Prosc (proline synthetase co-transcribed homolog (bacterial)), Rattus norvegicus

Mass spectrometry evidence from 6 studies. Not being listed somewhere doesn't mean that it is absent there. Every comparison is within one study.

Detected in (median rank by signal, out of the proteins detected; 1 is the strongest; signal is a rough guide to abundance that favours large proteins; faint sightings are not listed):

- left ventricle [no. 1000 of 5400 (1 study)]
- right ventricle [no. 1100 of 5300 (1 study)]
- right atrium [no. 1100 of 5700 (1 study)]
- left atrium [no. 1400 of 5600 (1 study)]
- cerebrospinal fluid [no. 660 of 990 (1 study)]
- neurointermediate lobe of pituitary [no. 2300 of 7800 (1 study)]
- spermatocytes [no. 1800 of 4300 (1 study)]
- spermatids [no. 1800 of 4200 (1 study)]
- Sertoli cells [no. 2100 of 4400 (1 study)]
- cardiomyocytes [no. 2800 of 5500 (1 study)]

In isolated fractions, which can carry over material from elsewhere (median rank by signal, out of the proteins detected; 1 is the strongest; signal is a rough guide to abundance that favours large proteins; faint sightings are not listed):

- outer renal cortex, depleted of abundant proteins [no. 310 of 1500 (1 study)]
- juxtamedullary renal cortex, depleted of abundant proteins [no. 310 of 1500 (1 study)]

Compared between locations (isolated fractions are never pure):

- left atrium vs left ventricle [heart tissue of rats]: 1.8x lower (n=3)